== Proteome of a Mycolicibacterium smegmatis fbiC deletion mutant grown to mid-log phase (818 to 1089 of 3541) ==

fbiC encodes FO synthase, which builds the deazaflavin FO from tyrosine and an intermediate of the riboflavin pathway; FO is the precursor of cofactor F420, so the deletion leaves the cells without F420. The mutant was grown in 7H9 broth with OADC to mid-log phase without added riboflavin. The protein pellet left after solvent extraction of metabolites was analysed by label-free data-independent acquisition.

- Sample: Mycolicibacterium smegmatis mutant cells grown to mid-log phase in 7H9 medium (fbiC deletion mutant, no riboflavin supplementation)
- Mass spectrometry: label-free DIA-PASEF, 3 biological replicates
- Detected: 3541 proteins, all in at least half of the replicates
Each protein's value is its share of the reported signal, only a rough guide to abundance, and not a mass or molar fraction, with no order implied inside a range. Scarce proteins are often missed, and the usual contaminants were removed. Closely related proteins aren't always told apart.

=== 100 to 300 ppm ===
- aac – Aminoglycoside 2'-N-acetyltransferase
- arcA – arginine deiminase
- argC – N-acetyl-gamma-glutamyl-phosphate reductase
- argH – Argininosuccinate lyase
- argJ – arginine biosynthesis bifunctional protein ArgJ
- aroB – 3-dehydroquinate synthase
- atpF – ATP synthase subunit b
- bphI-2 – 4-hydroxy-2-oxovalerate aldolase 2
- carD – RNA polymerase-binding transcription factor CarD
- coaA – Pantothenate kinase
- coaBC – Coenzyme A biosynthesis bifunctional protein CoaBC
- cobO – cob(I)alamin adenosyltransferase
- cydB – cytochrome D ubiquinol oxidase, subunit II
- cynS – cyanate hydratase
- cynT – Carbonic anhydrase
- cysD – sulfate adenylyltransferase, small subunit
- cysM – cysteine synthase B
- dnaJ – chaperone protein DnaJ
- edd – phosphogluconate dehydratase
- efp – Elongation factor P
- ethA – FAD-containing monooxygenase EthA
- fadE5 – Broad-specificity linear acyl-CoA dehydrogenase FadE5
- fbaA – fructose-bisphosphate aldolase, class II
- fbiB – Bifunctional F420 biosynthesis protein FbiB
- folE – GTP cyclohydrolase I
- gabT – 4-aminobutyrate transaminase
- gcvH – Glycine cleavage system H protein
- glmM – Phosphoglucosamine mutase
- glmS – Glutamine--fructose-6-phosphate aminotransferase [isomerizing]
- glmU – Bifunctional protein GlmU
- glnE – Bifunctional glutamine synthetase adenylyltransferase/adenylyl-removing enzyme
- gpsA – NAD-dependent glycerol-3-phosphate dehydrogenase
- greA – Transcription elongation factor GreA
- gtf1 – putative glycosyl transferase
- hemE – Uroporphyrinogen decarboxylase
- hisC – Histidinol-phosphate aminotransferase
- hisF – Imidazole glycerol phosphate synthase subunit HisF
- hisH – imidazole glycerol phosphate synthase, glutamine amidotransferase subunit
- hrpA – ATP-dependent helicase HrpA
- hypB – hydrogenase accessory protein HypB
- hypD – hydrogenase expression/formation protein HypD
- hypE – hydrogenase expression/formation protein HypE
- ilvH – Acetolactate synthase small subunit
- ispD – 2-C-methyl-D-erythritol 4-phosphate cytidylyltransferase
- ksdD – 3-oxosteroid 1-dehydrogenase
- lerK – L-erythrulose 1-kinase
- leuA – 2-isopropylmalate synthase
- leuD – 3-isopropylmalate dehydratase, small subunit
- mca – Mycothiol S-conjugate amidase
- menD – 2-succinyl-5-enolpyruvyl-6-hydroxy-3-cyclohexene-1-carboxylate synthase
- mfd – transcription-repair coupling factor
- mgtE – magnesium transporter
- mhpF – Acetaldehyde dehydrogenase 2
- mmpL3 – Trehalose monomycolate exporter MmpL3
- mmpl4a – Mmp14a protein
- mmpL4b – putative transport protein
- mprB – Signal transduction histidine-protein kinase/phosphatase MprB
- MSMEG_0067 – CobQ/CobB/MinD/ParA nucleotide binding domain-containing protein
- MSMEG_0070 – Uncharacterized protein
- MSMEG_0076 – antigen MTB48
- MSMEG_0095 – Putative S-adenosyl-L-methionine-dependent methyltransferase MSMEG_0095/MSMEI_0092
- MSMEG_0102 – putative acyl-CoA dehydrogenase
- MSMEG_0114 – extracellular solute-binding protein, family protein 3
- MSMEG_0127 – oxidoreductase, zinc-binding dehydrogenase family protein
- MSMEG_0239 – O-acetylhomoserine/O-acetylserine sulfhydrylase
- MSMEG_0243 – Haemophore haem-binding domain-containing protein
- MSMEG_0261 – p40 protein
- MSMEG_0361 – Glycosyl hydrolase family protein 3
- MSMEG_0370 – Nuclease
- MSMEG_0409 – Condensation domain protein
- MSMEG_0411 – acyl-CoA synthase
- MSMEG_0415 – NADH-fmn oxidoreductase
- MSMEG_0416 – Uncharacterized protein
- MSMEG_0424 – Hsp20/alpha crystallin family protein
- MSMEG_0435 – allophanate hydrolase subunit 2
- MSMEG_0445 – amidohydrolase family protein
- MSMEG_0538 – regulatory protein, MarR
- MSMEG_0594 – iron-sulfur cluster binding protein
- MSMEG_0609 – helix-turn-helix domain protein
- MSMEG_0614 – Putative S-adenosyl-L-methionine-dependent methyltransferase MSMEG_0614/MSMEI_0598
- MSMEG_0629 – trans-aconitate 2-methyltransferase
- MSMEG_0641 – binding-protein-dependent transport systems inner membrane component
- MSMEG_0681 – P450 heme-thiolate protein
- MSMEG_0688 – aspartate aminotransferase
- MSMEG_0703 – Mycothiol-dependent maleylpyruvate isomerase metal-binding domain-containing protein
- MSMEG_0768 – Rhodanese domain-containing protein
- MSMEG_0782 – aminotransferase class-III
- MSMEG_0794 – SGNH hydrolase-type esterase domain-containing protein
- MSMEG_0795 – ABC transporter ATP-binding protein
- MSMEG_0859 – transcriptional regulator, TetR family protein
- MSMEG_0867 – Hydrolase
- MSMEG_0889 – succinic semialdehyde dehydrogenase
- MSMEG_0948 – UPF0336 protein MSMEG_0948
- MSMEG_0949 – HAD-superfamily protein subfamily protein IB hydrolase, TIGR01490
- MSMEG_0967 – Peptidase
- MSMEG_0977 – DUF4229 domain-containing protein
- MSMEG_1010 – transcriptional regulator, TetR family protein
- MSMEG_1051 – immunogenic protein MPB64/MPT64
- MSMEG_1061 – phosphohydrolase
- MSMEG_1114 – short chain dehydrogenase
- MSMEG_1125 – regulatory protein, ArsR
- MSMEG_1255 – UvrD/Rep helicase
- MSMEG_1331 – enoyl-CoA hydratase
- MSMEG_1340 – UPF0336 protein MSMEG_1340
- MSMEG_1420 – probable transcriptional regulatory protein
- MSMEG_1481 – Putative S-adenosyl-L-methionine-dependent methyltransferase MSMEG_1481/MSMEI_1445
- MSMEG_1482 – Putative S-adenosyl-L-methionine-dependent methyltransferase MSMEG_1482/MSMEI_1446
- MSMEG_1548 – propanediol utilization: dehydratase, medium subunit
- MSMEG_1604 – FAD dependent oxidoreductase
- MSMEG_1679 – Peptidase M20 domain-containing protein 2
- MSMEG_1683 – cytosine/purine/uracil/thiamine/allantoin permease family protein
- MSMEG_1701 – purine nucleotide phosphorylase
- MSMEG_1736 – glycerol-3-phosphate dehydrogenase 2
- MSMEG_1886 – Fatty acid desaturase
- MSMEG_1904 – acyl-CoA dehydrogenase
- MSMEG_1926 – phosphoglycerate mutase family protein
- MSMEG_1946 – NADH pyrophosphatase
- MSMEG_2007 – putative HpcE protein
- MSMEG_2019 – short-chain dehydrogenase/reductase SDR
- MSMEG_2045 – Monoxygenase
- MSMEG_2070 – acyl-CoA dehydrogenase family protein
- MSMEG_2090 – putative cell division protein FtsX
- MSMEG_2098 – fumarylacetoacetate hydrolase family protein
- MSMEG_2198 – ThiF family protein
- MSMEG_2225 – transcriptional regulator, TetR family protein
- MSMEG_2349 – glycosyl hydrolase, family protein 57
- MSMEG_2597 – aldehyde dehydrogenase
- MSMEG_2612 – Serine aminopeptidase S33 domain-containing protein
- MSMEG_2614 – ElaA protein
- MSMEG_2658 – beta-lactamase
- MSMEG_2690 – DNA translocase FtsK
- MSMEG_2744 – thymidylate synthase
- MSMEG_2769 – TrkB protein
- MSMEG_2771 – TrkA protein
- MSMEG_2778 – ribonuclease D
- MSMEG_2820 – Uncharacterized protein
- MSMEG_2900 – 2-hydroxy-6-oxo-6-phenylhexa-2,4-dienoate hydrolase
- MSMEG_2941 – NAD dependent epimerase/dehydratase family protein
- MSMEG_2962 – protein-export membrane protein SecF
- MSMEG_3026 – Putative pre-16S rRNA nuclease
- MSMEG_3040 – beta-lactamase
- MSMEG_3059 – Esterase
- MSMEG_3119 – ABC transporter, ATP-binding subunit
- MSMEG_3125 – cysteine desulfurase
- MSMEG_3209 – bifunctional HisA/TrpF protein
- MSMEG_3216 – peroxiredoxin Q
- MSMEG_3222 – prolipoprotein diacylglyceryl transferase
- MSMEG_3238 – 3-mercaptopyruvate sulfurtransferase
- MSMEG_3250 – ABC transporter, ATP-binding protein
- MSMEG_3254 – RDD family protein, putative
- MSMEG_3375 – alcohol dehydrogenase
- MSMEG_3380 – pyridoxamine 5'-phosphate oxidase-related, FMN-binding
- MSMEG_3457 – DoxD family protein/pyridine nucleotide-disulfide oxidoreductase
- MSMEG_3594 – anthranilate dioxygenase reductase
- MSMEG_3628 – ComA operon protein 2
- MSMEG_3637 – CBS domain protein
- MSMEG_3682 – SGNH hydrolase-type esterase domain-containing protein
- MSMEG_3718 – DUF1232 domain-containing protein
- MSMEG_3748 – thiamin pyrophosphokinase, catalytic domain protein
- MSMEG_3795 – Recombinase RecA
- MSMEG_3810 – Hydrolase
- MSMEG_3883 – 5'-3' exonuclease
- MSMEG_3906 – tRNA (adenine-N(1)-)-methyltransferase
- MSMEG_4042 – transcriptional regulator, GntR family protein
- MSMEG_4125 – oxidoreductase, short chain dehydrogenase/reductase family protein
- MSMEG_4190 – inositol monophosphatase family protein
- MSMEG_4193 – phosphoglycerate mutase family protein
- MSMEG_4210 – secreted protein
- MSMEG_4232 – UDP-N-acetylmuramoylalanyl-D-glutamate-2, 6-diaminopimelate ligase
- MSMEG_4237 – probable conserved transmembrane protein
- MSMEG_4251 – cyclase/dehydrase
- MSMEG_4296 – Protease
- MSMEG_4305 – phosphoglycerate mutase
- MSMEG_4306 – Uncharacterized protein
- MSMEG_4313 – glyoxalase/bleomycin resistance protein/dioxygenase
- MSMEG_4489 – Uncharacterized protein
- MSMEG_4495 – CBS domain protein
- MSMEG_4558 – PemK-like protein
- MSMEG_4569 – DUF403 domain-containing protein
- MSMEG_4570 – Circularly permuted ATPgrasp domain-containing protein
- MSMEG_4619 – putative cytochrome P450 126
- MSMEG_4633 – peptidase S9, prolyl oligopeptidase
- MSMEG_4668 – oxidoreductase alpha (molybdopterin) subunit
- MSMEG_4682 – Na+/H+ antiporter
- MSMEG_4705 – acyltransferase, ws/dgat/mgat subfamily protein
- MSMEG_4847 – transcriptional regulator, TetR family protein
- MSMEG_4948 – Sua5/YciO/YrdC/YwlC family protein
- MSMEG_4985 – carbonic anhydrase
- MSMEG_4990 – DNA-binding response regulator
- MSMEG_5013 – DUF2510 domain-containing protein
- MSMEG_5029 – alkanal monooxygenase alpha chain
- MSMEG_5130 – Probable monoacyl phosphatidylinositol tetramannoside-binding protein LpqW
- MSMEG_5184 – alpha-methylacyl-CoA racemase, putative
- MSMEG_5221 – GCN5-related N-acetyltransferase
- MSMEG_5283 – hydrolase, CocE/NonD family protein
- MSMEG_5363 – Uncharacterized protein
- MSMEG_5420 – Tat-translocated enzyme
- MSMEG_5430 – retinol dehydrogenase 13
- MSMEG_5511 – von Willebrand factor, type A
- MSMEG_5571 – ABC transporter ATP-binding protein
- MSMEG_5576 – D-mannonate oxidoreductase
- MSMEG_5680 – glyoxalase family protein
- MSMEG_5707 – cupin domain protein
- MSMEG_5739 – putative long-chain fatty-acid--CoA ligase
- MSMEG_5774 – tRNA-dihydrouridine synthase, putative
- MSMEG_5784 – transcriptional regulatory protein
- MSMEG_5795 – 4-amino-4-deoxychorismate lyase
- MSMEG_5943 – putative peroxisomal multifunctional enzyme type 2
- MSMEG_6008 – acetyl-CoA acetyltransferase
- MSMEG_6038 – pigment production hydroxylase
- MSMEG_6048 – cobalamin synthesis protein/P47K
- MSMEG_6099 – probable conserved transmembrane protein rich in alanine
- MSMEG_6173 – morphological differentiation-associated protein
- MSMEG_6202 – secreted protein
- MSMEG_6203 – cysteine synthase/cystathionine beta-synthase family protein
- MSMEG_6215 – SIMPL domain-containing protein
- MSMEG_6219 – ATPase family protein associated with various cellular activities (AAA)
- MSMEG_6235 – thiopurine S-methyltransferase (tpmt) superfamily protein
- MSMEG_6281 – N-acetylmuramoyl-L-alanine amidase
- MSMEG_6283 – FAD binding domain protein
- MSMEG_6289 – Trypsin
- MSMEG_6337 – Phosphotransferase enzyme family protein
- MSMEG_6352 – DUF4334 domain-containing protein
- MSMEG_6366 – O-antigen export system, ATP-binding protein
- MSMEG_6387 – probable arabinosyltransferase A
- MSMEG_6388 – probable arabinosyltransferase B
- MSMEG_6389 – probable arabinosyltransferase A
- MSMEG_6408 – acyltransferase family protein
- MSMEG_6412 – Uncharacterized protein
- MSMEG_6478 – putative cytochrome P450 135B1
- MSMEG_6686 – glutaryl-CoA dehydrogenase
- MSMEG_6725 – ABC transporter, ATP-binding protein
- MSMEG_6730 – putative oxidoreductase YdbC
- MSMEG_6734 – dibenzothiophene desulfurization enzyme A
- MSMEG_6753 – oxidoreductase, short chain dehydrogenase/reductase family protein
- MSMEG_6783 – integral membrane protein
- MSMEG_6815 – secreted protein
- MSMEG_6816 – molybdopterin oxidoreductase
- MSMEG_6822 – beta-lactamase
- MSMEG_6892 – replicative DNA helicase
- MSMEG_6913 – putative transcriptional regulatory protein
- MSMEG_6929 – integral membrane protein MviN, putative
- MSMEG_6939 – Soj family protein
- MSMEG_6942 – membrane protein OxaA
- msrA – methionine-S-sulfoxide reductase
- mtnN – MTA/SAH nucleosidase
- murG – UDP-N-acetylglucosamine--N-acetylmuramyl-(pentapeptide) pyrophosphoryl-undecaprenol N-acetylglucosamine transferase
- mutT1 – 8-oxo-(d)GTP phosphatase
- nth – endonuclease III
- oppD – ABC transporter, ATP-binding protein OppD
- otsA – Trehalose-6-phosphate synthase
- pcaC – 4-carboxymuconolactone decarboxylase domain protein
- phoH2 – Protein PhoH2
- pknB – Serine/threonine-protein kinase PknB
- pncB – putative nicotinate phosphoribosyltransferase
- psd – Phosphatidylserine decarboxylase proenzyme
- pstS – phosphate ABC transporter, phosphate-binding protein PstS
- pta – phosphate acetyltransferase
- purE – phosphoribosylaminoimidazole carboxylase, catalytic subunit
- purF – amidophosphoribosyltransferase
- purU – formyltetrahydrofolate deformylase
- ribE – riboflavin synthase, alpha subunit
- rph – Ribonuclease PH
- rsmH – Ribosomal RNA small subunit methyltransferase H
- sun – ribosomal RNA small subunit methyltransferase B
- thiE – Thiamine-phosphate synthase
- thyX – Flavin-dependent thymidylate synthase
- treZ – malto-oligosyltrehalose trehalohydrolase
- truB – tRNA pseudouridine synthase B
- tsaD – tRNA N6-adenosine threonylcarbamoyltransferase
- upp – uracil phosphoribosyltransferase
- ydiU – Protein nucleotidyltransferase YdiU